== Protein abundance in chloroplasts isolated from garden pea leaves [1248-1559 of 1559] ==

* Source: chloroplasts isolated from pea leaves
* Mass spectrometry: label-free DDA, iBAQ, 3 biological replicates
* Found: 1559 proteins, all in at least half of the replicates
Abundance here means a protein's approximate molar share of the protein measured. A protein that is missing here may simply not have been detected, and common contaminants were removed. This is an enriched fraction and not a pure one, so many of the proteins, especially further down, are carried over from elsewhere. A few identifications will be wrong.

* 70-kilodalton heat shock protein, variant 2 (KIW84_035505) | 10 ppm
* mTERF protein (KIW84_030751) | 10 ppm
* Uncharacterized protein (KIW84_073813) | 10 ppm
* rRNA methyltransferase 1, mitochondrial (KIW84_070473) | 10 ppm
* tryptophan synthase (KIW84_011618) | 10 ppm
* DUF155 domain-containing protein (KIW84_062478) | 9.9 ppm
* EngB-type G domain-containing protein (KIW84_050803) | 9.8 ppm
* Arogenate dehydratase (KIW84_057164) | 9.8 ppm
* Ubiquinol-cytochrome C reductase hinge domain-containing protein (KIW84_015778) | 9.8 ppm, detected in 2 of 3
* 1,4-alpha-glucan branching enzyme (KIW84_054894) | 9.7 ppm
* Protein LOW PSII ACCUMULATION 1, chloroplastic (KIW84_061779) | 9.7 ppm
* Uncharacterized protein (KIW84_014656) | 9.7 ppm
* Carbohydrate kinase PfkB domain-containing protein (KIW84_031859) | 9.7 ppm
* Anthranilate phosphoribosyltransferase (KIW84_043414) | 9.6 ppm
* RRM domain-containing protein (KIW84_023313) | 9.6 ppm
* Variant 3, Fibrillin protein 5 (KIW84_071323) | 9.6 ppm
* Alpha-1,4 glucan phosphorylase (KIW84_015402) | 9.6 ppm
* NADH-cytochrome b5 reductase (KIW84_032865) | 9.6 ppm, detected in 2 of 3
* Protein high chlorophyll fluorescent 107 (KIW84_040863) | 9.6 ppm
* Uncharacterized protein (KIW84_073091) | 9.5 ppm
* Band 7 domain-containing protein (KIW84_052216) | 9.5 ppm
* DYW domain-containing protein (KIW84_022036) | 9.5 ppm
* Haloacid dehalogenase-like hydrolase family protein (KIW84_061019) | 9.4 ppm
* NAD(P)H-hydrate epimerase (KIW84_051558) | 9.4 ppm
* Transmembrane protein (KIW84_076746) | 9.3 ppm, detected in 2 of 3
* Thioredoxin-like fold domain-containing protein mrl7l (KIW84_066337) | 9.3 ppm
* Coenzyme Q-binding protein COQ10 START domain-containing protein (KIW84_064349) | 9.3 ppm
* Chaperonin-like RbcX protein 2, chloroplastic (KIW84_054618) | 9.2 ppm, detected in 2 of 3
* K(+) efflux antiporter 2 (KIW84_033671) | 9.1 ppm
* Uncharacterized protein (KIW84_066526) | 9.1 ppm
* Protein TRIGALACTOSYLDIACYLGLYCEROL 1 (KIW84_056171) | 9.1 ppm, detected in 2 of 3
* Imidazoleglycerol-phosphate dehydratase (KIW84_061370) | 9.1 ppm, detected in 2 of 3
* Malonate--CoA ligase (KIW84_077101) | 9 ppm
* Protein Ycf2 (KIW84_052627) | 9 ppm, detected in 2 of 3
* Beta-amylase (KIW84_015044) | 8.9 ppm
* Thionin-like protein (KIW84_075611) | 8.9 ppm
* PORR domain-containing protein (KIW84_030158) | 8.8 ppm
* Protein TRIGALACTOSYLDIACYLGLYCEROL 2 (KIW84_055277) | 8.8 ppm
* amidophosphoribosyltransferase (KIW84_050105) | 8.7 ppm
* NifU-like protein 2 (KIW84_015876) | 8.7 ppm, detected in 2 of 3
* Uncharacterized protein (KIW84_075690) | 8.7 ppm
* CpSecY (KIW84_010595) | 8.7 ppm, detected in 2 of 3
* Alpha-1,4 glucan phosphorylase (KIW84_073457) | 8.6 ppm
* Uncharacterized protein (KIW84_036043) | 8.5 ppm
* C2H2-type domain-containing protein (KIW84_060591) | 8.5 ppm
* ABC1 atypical kinase-like domain-containing protein (KIW84_021987) | 8.5 ppm
* Isocitrate dehydrogenase (KIW84_051503) | 8.4 ppm
* DCL protein (KIW84_051433) | 8.3 ppm
* Bifunctional nuclease 1 (KIW84_060171) | 8.3 ppm
* Pyruvate dehydrogenase E1 component subunit alpha (KIW84_043797) | 8.3 ppm
* FAD synthase (KIW84_066304) | 8.2 ppm
* Retention in endoplasmic reticulum protein 1 (KIW84_057145) | 8.2 ppm
* Lycopene beta-cyclase (KIW84_043374) | 8.2 ppm
* Gamma carbonic anhydrase 1 (KIW84_060181) | 8.1 ppm, detected in 2 of 3
* Pentatricopeptide repeat-containing protein (KIW84_066295) | 8.1 ppm
* histidinol-phosphatase (KIW84_050147) | 8.1 ppm
* oxoglutarate dehydrogenase (succinyl-transferring) (KIW84_035600) | 8 ppm
* GTP-binding protein OBGC, chloroplastic (KIW84_015064) | 8 ppm
* Nicotinate-nucleotide pyrophosphorylase [carboxylating] (KIW84_061199) | 8 ppm
* Sister chromatid cohesion protein 1 (KIW84_050274) | 7.9 ppm, detected in 2 of 3
* AB hydrolase-1 domain-containing protein (KIW84_042865) | 7.9 ppm
* Threonine dehydratase (KIW84_062103) | 7.9 ppm
* tRNA (guanine(26)-N(2))-dimethyltransferase (KIW84_052145) | 7.9 ppm
* YqaJ viral recombinase domain-containing protein (KIW84_072003) | 7.8 ppm
* ABC transporter I member 10 (KIW84_052005) | 7.8 ppm, detected in 2 of 3
* Acyl-acyl carrier protein thioesterase ATL3 (KIW84_022615) | 7.7 ppm, detected in 2 of 3
* Organelle RRM domain-containing protein 1 (KIW84_064823) | 7.7 ppm
* Heat shock 70 kDa protein, mitochondrial (KIW84_015644) | 7.7 ppm
* Thioredoxin domain-containing protein (KIW84_031585) | 7.7 ppm
* GrpE protein homolog (KIW84_054875) | 7.6 ppm
* Proteasome subunit alpha type-3 (KIW84_011480) | 7.6 ppm
* AT1G65230-like protein (KIW84_033412) | 7.6 ppm
* Cell division protein FtsZ 1 (KIW84_054861) | 7.6 ppm
* DNA topoisomerase (KIW84_060918) | 7.6 ppm
* Uncharacterized protein (KIW84_033206) | 7.6 ppm, detected in 2 of 3
* Endonuclease/exonuclease/phosphatase domain-containing protein (KIW84_024168) | 7.6 ppm
* Ascorbate transporter (KIW84_045294) | 7.6 ppm
* cysteine desulfurase (KIW84_025060) | 7.5 ppm
* EF-hand domain-containing protein (KIW84_065015) | 7.5 ppm
* Protein disulfide-isomerase SCO2 (KIW84_073189) | 7.5 ppm
* Glyceraldehyde-3-phosphate dehydrogenase (KIW84_042005) | 7.4 ppm
* Aquaporin PIP2-7 (PIP2-2) | 7.3 ppm, detected in 2 of 3
* Carbon catabolite repressor protein 4 3, variant 4 (KIW84_070373) | 7.3 ppm
* Ornithine aminotransferase (KIW84_072038) | 7.3 ppm
* Uncharacterized protein (KIW84_063866) | 7.3 ppm
* 15-cis-phytoene synthase (KIW84_055405) | 7.3 ppm
* AB hydrolase-1 domain-containing protein (KIW84_063530) | 7.3 ppm
* FAD-binding domain-containing protein (KIW84_044010) | 7.2 ppm
* Uncharacterized protein (KIW84_050580) | 7.2 ppm
* Uncharacterized protein (KIW84_046051) | 7.1 ppm, detected in 2 of 3
* AAA+ ATPase domain-containing protein (KIW84_044180) | 7.1 ppm
* Pyruvate kinase (KIW84_065264) | 7.1 ppm
* Ribose phosphate diphosphokinase subunit prs3 (KIW84_023083) | 7.1 ppm
* protein-serine/threonine phosphatase (KIW84_052420) | 7.1 ppm
* Sulfoquinovosyl transferase sqd2 (KIW84_076735) | 7 ppm
* Transmembrane protein (KIW84_060497) | 7 ppm
* Glucose-1-phosphate adenylyltransferase (KIW84_050170) | 7 ppm
* Chorismate mutase (KIW84_011788) | 7 ppm
* L-gulonolactone oxidase (KIW84_030245) | 6.9 ppm
* Nucleoside diphosphate kinase (KIW84_046317) | 6.9 ppm
* VDE lipocalin domain-containing protein (KIW84_071368) | 6.9 ppm
* Plastid division protein PDV2 (KIW84_075564) | 6.8 ppm
* Uncharacterized protein (KIW84_033081) | 6.8 ppm
* Arogenate dehydratase (KIW84_076070) | 6.7 ppm
* Mechanosensitive ion channel MscS domain-containing protein (KIW84_045320) | 6.7 ppm
* Bifunctional nuclease 1 (KIW84_050521) | 6.6 ppm
* Chloroplastic group IIB intron splicing facilitator CRS2-B (KIW84_033263) | 6.6 ppm
* ATP-dependent zinc metalloprotease FTSH 7 (KIW84_011674) | 6.6 ppm
* GTP cyclohydrolase II (KIW84_015702) | 6.6 ppm
* AB hydrolase-1 domain-containing protein (KIW84_022624) | 6.6 ppm
* Fungal lipase-type domain-containing protein (KIW84_073879) | 6.5 ppm
* Isocitrate dehydrogenase (NAD(+)) idh1 (KIW84_043148) | 6.5 ppm
* Protoporphyrinogen oxidase (KIW84_035326) | 6.5 ppm
* Germin-like protein (KIW84_045737) | 6.5 ppm, detected in 2 of 3
* 5-amino-6-(5-phosphoribosylamino)uracil reductase (KIW84_033420) | 6.5 ppm
* Uncharacterized protein (KIW84_043425) | 6.4 ppm
* phosphoribosylglycinamide formyltransferase 1 (KIW84_061029) | 6.3 ppm
* DNA repair protein recA homolog 1, chloroplastic (KIW84_044152) | 6.3 ppm
* fumarate hydratase (KIW84_064469) | 6.3 ppm
* RanBP2-type domain-containing protein (KIW84_010815) | 6.3 ppm
* CRAL-TRIO domain-containing protein (KIW84_041872) | 6.3 ppm
* H(+)-exporting diphosphatase (KIW84_041225) | 6.1 ppm
* starch synthase (KIW84_072347) | 6.1 ppm
* Alpha-glucosidase (KIW84_024144) | 6.1 ppm
* Branched-chain-amino-acid aminotransferase (KIW84_051308) | 6.1 ppm
* beta-galactosidase (KIW84_044850) | 6.1 ppm
* rRNA adenine N(6)-methyltransferase (KIW84_033716) | 6.1 ppm
* Protein kinase domain-containing protein (KIW84_061294) | 6.1 ppm
* Beta-amylase (KIW84_057397) | 6.1 ppm
* Transcription termination factor mterf4 (KIW84_021946) | 6 ppm
* Chaperonin CPN60-2, mitochondrial (KIW84_064628) | 6 ppm
* Chaperone protein ClpB3 (KIW84_036065) | 6 ppm
* tRNA uridine 5-carboxymethylaminomethyl modification enzyme C-terminal subdomain domain-containing protein (KIW84_071239) | 6 ppm
* Nudix hydrolase 20 (KIW84_011030) | 6 ppm, detected in 2 of 3
* Embryogenesis-associated protein emb8 (KIW84_075012) | 5.8 ppm
* Holliday junction resolvase moc1 (KIW84_056715) | 5.8 ppm, detected in 2 of 3
* Translin (KIW84_031622) | 5.6 ppm
* Carboxyl-terminal-processing peptidase 1 (KIW84_071701) | 5.5 ppm
* Variant 2, Protein root UVB sensitive 5 (KIW84_034206) | 5.5 ppm
* CRM domain-containing protein (KIW84_063678) | 5.4 ppm
* N-acetyltransferase domain-containing protein (KIW84_041585) | 5.4 ppm
* Phosphotransferase (KIW84_070475) | 5.4 ppm, detected in 2 of 3
* N-acetyltransferase domain-containing protein (KIW84_023260) | 5.3 ppm
* Carotenoid cleavage dioxygenase 4 (KIW84_024246) | 5.3 ppm
* Internal alternative NAD(P)H-ubiquinone oxidoreductase A1 (KIW84_054498) | 5.3 ppm
* 60S ribosomal protein L28-2, variant 2 (KIW84_058102) | 5.2 ppm, detected in 2 of 3
* DNA-binding protein SMUBP-2 (KIW84_063217) | 5.2 ppm
* Cytokinin riboside 5-monophosphate phosphoribohydrolase (KIW84_054823) | 5.2 ppm, detected in 2 of 3
* 1-acyl-sn-glycerol-3-phosphate acyltransferase (KIW84_010589) | 5.2 ppm, detected in 2 of 3
* Protein RETICULATA-RELATED 3 (KIW84_033874) | 5.2 ppm
* Threonine aldolase, variant 3 (KIW84_022009) | 5.1 ppm
* Uncharacterized protein (KIW84_014266) | 5.1 ppm, detected in 2 of 3
* acylaminoacyl-peptidase (KIW84_063256) | 5 ppm
* Carbonic anhydrase (KIW84_015695) | 5 ppm
* Triose-phosphate isomerase (KIW84_057850) | 5 ppm
* Variant 2 (KIW84_033443) | 4.9 ppm
* Ras- protein RABE1a, variant 2 (KIW84_061822) | 4.9 ppm
* Pentatricopeptide repeat-containing protein (KIW84_070404) | 4.9 ppm
* Pentatricopeptide repeat-containing protein (KIW84_012782) | 4.9 ppm
* Uncharacterized protein (KIW84_011416) | 4.9 ppm
* 3-deoxy-manno-octulosonate cytidylyltransferase (KIW84_056404) | 4.9 ppm, detected in 2 of 3
* Small ribosomal subunit protein uS2 (KIW84_015530) | 4.9 ppm
* Variant 2 (KIW84_020221) | 4.8 ppm
* NTF2-like domain-containing protein (KIW84_064664) | 4.7 ppm
* Enoyl reductase (ER) domain-containing protein (KIW84_074707) | 4.7 ppm
* monodehydroascorbate reductase (NADH) (KIW84_035069) | 4.7 ppm
* tRNA/rRNA methyltransferase SpoU type domain-containing protein (KIW84_043486) | 4.7 ppm
* Variant 6 (KIW84_013222) | 4.7 ppm, detected in 2 of 3
* Uncharacterized protein (KIW84_051911) | 4.7 ppm
* Aldehyde dehydrogenase domain-containing protein (KIW84_041706) | 4.7 ppm, detected in 2 of 3
* FAD-binding PCMH-type domain-containing protein (KIW84_062705) | 4.7 ppm
* Mediator of RNA polymerase II transcription subunit 37c (KIW84_035583) | 4.6 ppm
* NADPH-dependent 1-acyldihydroxyacetone phosphate reductase (KIW84_052652) | 4.6 ppm
* tRNA pseudouridine(55) synthase (KIW84_011349) | 4.6 ppm
* Polyamine N-acetyltransferase 1, variant 2 (KIW84_072501) | 4.5 ppm
* DM2 domain-containing protein (KIW84_024222) | 4.5 ppm, detected in 2 of 3
* Uncharacterized protein (KIW84_043268) | 4.5 ppm
* Uncharacterized protein (KIW84_036255) | 4.4 ppm
* chloroplast protein-transporting ATPase (KIW84_052581) | 4.4 ppm
* DEAD-box ATP-dependent RNA helicase 50 (KIW84_050029) | 4.4 ppm
* Vacuolar proton pump subunit B (KIW84_033324) | 4.4 ppm
* Uncharacterized protein (KIW84_015369) | 4.4 ppm
* Malonate--CoA ligase (KIW84_077100) | 4.4 ppm
* Dephospho-CoA kinase (KIW84_031001) | 4.3 ppm, detected in 2 of 3
* UVR domain-containing protein (KIW84_041852) | 4.3 ppm, detected in 2 of 3
* GTP cyclohydrolase II (KIW84_057809) | 4.2 ppm
* Fructose-bisphosphate aldolase (KIW84_021950) | 4.2 ppm, detected in 2 of 3
* Threonylcarbamoyl-AMP synthase (KIW84_035067) | 4.2 ppm, detected in 2 of 3
* Uncharacterized protein (KIW84_051735) | 4.2 ppm, detected in 2 of 3
* Mitochondrial Rho GTPase (KIW84_064048) | 4.1 ppm
* Cytochrome P450 (KIW84_076386) | 4.1 ppm, detected in 2 of 3
* Mitochondrial outer membrane protein porin 6 (KIW84_040419) | 4.1 ppm
* Variant 2 (KIW84_061012) | 4.1 ppm, detected in 2 of 3
* Methionyl-tRNA formyltransferase, mitochondrial (KIW84_011322) | 4 ppm
* ribonuclease P (KIW84_058174) | 4 ppm
* Glutamyl-tRNA reductase (KIW84_022017) | 4 ppm
* Variant 2, Sulfoquinovosyl transferase sqd2 (KIW84_034248) | 3.9 ppm, detected in 2 of 3
* Photolyase/cryptochrome alpha/beta domain-containing protein (KIW84_064498) | 3.9 ppm
* ribonuclease Z (KIW84_058179) | 3.9 ppm
* Protein EXECUTER 1, chloroplastic (KIW84_072602) | 3.9 ppm
* phosphoglucomutase (alpha-D-glucose-1,6-bisphosphate-dependent) (KIW84_073332) | 3.8 ppm
* Uncharacterized protein (KIW84_050406) | 3.8 ppm
* DUF255 domain-containing protein (KIW84_031038) | 3.8 ppm
* HNH nuclease domain-containing protein (KIW84_041654) | 3.8 ppm, detected in 2 of 3
* Mitochondrial glycoprotein (KIW84_021277) | 3.8 ppm, detected in 2 of 3
* Succinate dehydrogenase [ubiquinone] flavoprotein subunit, mitochondrial (KIW84_024632) | 3.8 ppm
* Phosphotransferase (KIW84_046006) | 3.8 ppm
* Uncharacterized protein (KIW84_074002) | 3.7 ppm
* aspartate carbamoyltransferase (KIW84_020338) | 3.7 ppm
* Copper chaperone (KIW84_074344) | 3.7 ppm
* 60S ribosomal protein L13B (KIW84_021468) | 3.6 ppm, detected in 2 of 3
* Protein ACTIVITY OF BC1 COMPLEX KINASE 8 (KIW84_071400) | 3.6 ppm
* Uncharacterized protein (KIW84_060865) | 3.6 ppm
* Toprim domain-containing protein (KIW84_014533) | 3.6 ppm
* Thioredoxin-like fold domain-containing protein mrl7 (KIW84_071831) | 3.5 ppm, detected in 2 of 3
* Mitochondrial succinate-fumarate transporter (KIW84_022137) | 3.5 ppm
* Phospho-2-dehydro-3-deoxyheptonate aldolase (KIW84_022231) | 3.5 ppm
* RRM domain-containing protein (KIW84_061330) | 3.5 ppm
* CDK5RAP1-like protein (KIW84_024548) | 3.4 ppm
* ARC6 IMS domain-containing protein (KIW84_060142) | 3.4 ppm
* Chaperonin CPN60-like 2, mitochondrial (KIW84_045874) | 3.4 ppm, detected in 2 of 3
* Uncharacterized protein (KIW84_076827) | 3.4 ppm
* Cadmium/zinc-transporting ATPase hma1 (KIW84_042571) | 3.3 ppm
* CRM domain-containing protein (KIW84_070447) | 3.3 ppm, detected in 2 of 3
* acetyl-CoA C-acyltransferase (KIW84_061310) | 3.3 ppm, detected in 2 of 3
* 3-dehydroquinate synthase (KIW84_011916) | 3.3 ppm
* Methyltransferase small domain-containing protein (KIW84_035352) | 3.2 ppm
* AIG1-type G domain-containing protein (KIW84_014572) | 3.2 ppm
* Uncharacterized protein (KIW84_010165) | 3.1 ppm
* Mitochondrial adenine nucleotide transporter BTL3 (KIW84_054018) | 3.1 ppm, detected in 2 of 3
* Nucleolar GTP-binding protein 1 (KIW84_034858) | 3.1 ppm
* Pentatricopeptide repeat-containing protein At1g26460, mitochondrial (KIW84_023785) | 3.1 ppm
* Uncharacterized protein (KIW84_073946) | 3.1 ppm, detected in 2 of 3
* Cruciform DNA binding protein (KIW84_050325) | 3.1 ppm
* Nudix hydrolase 14 (KIW84_042146) | 3 ppm
* AMP-activated protein kinase glycogen-binding domain-containing protein (KIW84_062022) | 3 ppm
* Nudix hydrolase domain-containing protein (KIW84_014747) | 3 ppm, detected in 2 of 3
* AB hydrolase-1 domain-containing protein (KIW84_036225) | 3 ppm, detected in 2 of 3
* Pentatricopeptide repeat-containing protein (KIW84_062964) | 3 ppm
* Long-chain-fatty-acid--CoA ligase (KIW84_065650) | 3 ppm, detected in 2 of 3
* Inactive zinc metalloprotease alpha (KIW84_045995) | 2.9 ppm, detected in 2 of 3
* 5-methyltetrahydropteroyltriglutamate--homocysteine S-methyltransferase (KIW84_053235) | 2.9 ppm
* Translation elongation factor EF1B beta/delta subunit guanine nucleotide exchange domain-containing protein (KIW84_020638) | 2.9 ppm, detected in 2 of 3
* Zinc finger protein var3 (KIW84_032867) | 2.9 ppm
* Persulfide dioxygenase ETHE1 mitochondrial (KIW84_010084) | 2.8 ppm
* Methylcrotonoyl-CoA carboxylase subunit alpha, mitochondrial (KIW84_061652) | 2.8 ppm
* 1,4-alpha-glucan branching enzyme (KIW84_031368) | 2.8 ppm
* aminobutyraldehyde dehydrogenase (KIW84_055974) | 2.8 ppm
* Histidine kinase/HSP90-like ATPase domain-containing protein (KIW84_020095) | 2.7 ppm
* Uncharacterized protein (KIW84_025146) | 2.7 ppm
* V-type proton ATPase catalytic subunit A (KIW84_076861) | 2.6 ppm
* Pentatricopeptide repeat-containing protein (KIW84_071403) | 2.6 ppm, detected in 2 of 3
* thiamine phosphate synthase (KIW84_015861) | 2.6 ppm
* Aspartate racemase (KIW84_058282) | 2.5 ppm, detected in 2 of 3
* Eukaryotic translation initiation factor 5A (KIW84_023727) | 2.5 ppm, detected in 2 of 3
* Dihydroorotate dehydrogenase (quinone), mitochondrial (KIW84_066302) | 2.5 ppm, detected in 2 of 3
* anthranilate synthase (KIW84_062978) | 2.4 ppm, detected in 2 of 3
* Lecithin-cholesterol acyltransferase-like 1 (KIW84_051333) | 2.4 ppm, detected in 2 of 3
* ribose-phosphate diphosphokinase (KIW84_042391) | 2.4 ppm, detected in 2 of 3
* Serine hydroxymethyltransferase (KIW84_022037) | 2.4 ppm
* CRM domain-containing protein (KIW84_043368) | 2.4 ppm
* Prokaryotic-type class I peptide chain release factors domain-containing protein (KIW84_013214) | 2.4 ppm, detected in 2 of 3
* quinolinate synthase (KIW84_041928) | 2.3 ppm
* Mechanosensitive ion channel MscS domain-containing protein (KIW84_051591) | 2.3 ppm
* Pentatricopeptide repeat-containing protein (KIW84_014200) | 2.3 ppm
* PPM-type phosphatase domain-containing protein (KIW84_015745) | 2.3 ppm, detected in 2 of 3
* DYW domain-containing protein (KIW84_042562) | 2.2 ppm
* Acyl-activating enzyme 16 (KIW84_052949) | 2.2 ppm
* Carboxyl-terminal-processing peptidase 3 (KIW84_062884) | 2.2 ppm, detected in 2 of 3
* DNL-type domain-containing protein (KIW84_066262) | 2.2 ppm, detected in 2 of 3
* Pentatricopeptide repeat-containing protein (KIW84_023523) | 2.1 ppm
* galactinol--sucrose galactosyltransferase (KIW84_041267) | 2.1 ppm, detected in 2 of 3
* Pre-tRNA nuclear export protein (KIW84_010193) | 2.1 ppm
* Protein TIC 214 (KIW84_035239) | 2.1 ppm
* Protein TRIGALACTOSYLDIACYLGLYCEROL 4, chloroplastic (KIW84_014172) | 2 ppm, detected in 2 of 3
* Variant 2 (KIW84_056240) | 2 ppm
* methylcrotonoyl-CoA carboxylase (KIW84_073215) | 1.9 ppm, detected in 2 of 3
* Acyl-activating enzyme 16 (KIW84_071919) | 1.9 ppm, detected in 2 of 3
* Uncharacterized protein (KIW84_074098) | 1.9 ppm
* Lipoxygenase (KIW84_075781) | 1.9 ppm
* Chlorophyll a-b binding protein, chloroplastic (KIW84_060008) | 1.8 ppm, detected in 2 of 3
* Nardilysin-like (KIW84_054281) | 1.8 ppm
* Glycosyl hydrolase family 13 catalytic domain-containing protein (KIW84_032245) | 1.8 ppm, detected in 2 of 3
* ethanolamine-phosphate cytidylyltransferase (KIW84_033847) | 1.8 ppm
* Protein kinase domain-containing protein (KIW84_060781) | 1.8 ppm
* Protein DETOXIFICATION (KIW84_074202) | 1.7 ppm, detected in 2 of 3
* Protein disulfide-isomerase (KIW84_052612) | 1.6 ppm, detected in 2 of 3
* DEAD-box ATP-dependent RNA helicase 39 (KIW84_012639) | 1.6 ppm, detected in 2 of 3
* PROP1-like PPR domain-containing protein (KIW84_035143) | 1.5 ppm, detected in 2 of 3
* RNA helicase (KIW84_013648) | 1.5 ppm, detected in 2 of 3
* Protein RETICULATA-RELATED 6 (KIW84_053833) | 1.4 ppm, detected in 2 of 3
* tRNA dimethylallyltransferase (KIW84_056709) | 1.4 ppm, detected in 2 of 3
* Class IV aminotransferase (KIW84_065631) | 1.4 ppm, detected in 2 of 3
* CASTOR/POLLUX/SYM8 ion channel conserved domain-containing protein (KIW84_063574) | 1.3 ppm, detected in 2 of 3
* Peptidase M16 C-terminal domain-containing protein (KIW84_070554) | 1.2 ppm
* Protein root UVB sensitive 1 (KIW84_024254) | 1.2 ppm, detected in 2 of 3
* AIG1-type G domain-containing protein (KIW84_050072) | 1.2 ppm
* Pentatricopeptide repeat-containing protein, chloroplastic (KIW84_062992) | 1.1 ppm
* 1,4-alpha-glucan branching enzyme (KIW84_050322) | 1.1 ppm, detected in 2 of 3
* Acetyltransferase component of pyruvate dehydrogenase complex (KIW84_064782) | 1.1 ppm, detected in 2 of 3
* Clp R domain-containing protein (KIW84_051826) | 1.1 ppm
* Lipoxygenase (KIW84_053260) | 1 ppm
* MORF/ORRM1/DAG-like MORF domain-containing protein (KIW84_058141) | 0.98 ppm, detected in 2 of 3
* ATP-dependent zinc metalloprotease FTSH 9 (KIW84_054568) | 0.97 ppm
* Mitochondrial proton/calcium exchanger protein (KIW84_071649) | 0.94 ppm
* Pentatricopeptide repeat-containing protein (KIW84_014072) | 0.93 ppm, detected in 2 of 3
* Pentatricopeptide repeat-containing protein At4g30825, chloroplastic (KIW84_021076) | 0.9 ppm, detected in 2 of 3
* anthranilate synthase (KIW84_053728) | 0.89 ppm, detected in 2 of 3
* Variant 2, Iron-sulfur assembly protein 1 (KIW84_070604) | 0.67 ppm, detected in 2 of 3
* RNA helicase (KIW84_070237) | 0.6 ppm
* Mechanosensitive ion channel MscS domain-containing protein (KIW84_022986) | 0.6 ppm, detected in 2 of 3
* Mandelate racemase/muconate lactonizing enzyme C-terminal domain-containing protein (KIW84_043364) | 0.45 ppm, detected in 2 of 3